## Gallinacin-9 (GAL9) in Gallus gallus

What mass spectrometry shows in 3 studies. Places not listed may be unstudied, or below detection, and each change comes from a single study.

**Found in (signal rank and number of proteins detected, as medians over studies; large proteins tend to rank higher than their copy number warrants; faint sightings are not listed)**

liver: #3000 of 5300 (1 study)
brain: #3400 of 6300 (1 study)

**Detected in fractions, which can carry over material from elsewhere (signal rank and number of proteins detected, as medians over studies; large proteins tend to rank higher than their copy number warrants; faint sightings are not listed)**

egg yolk, extracellular vesicles: #130 of 490 (1 study)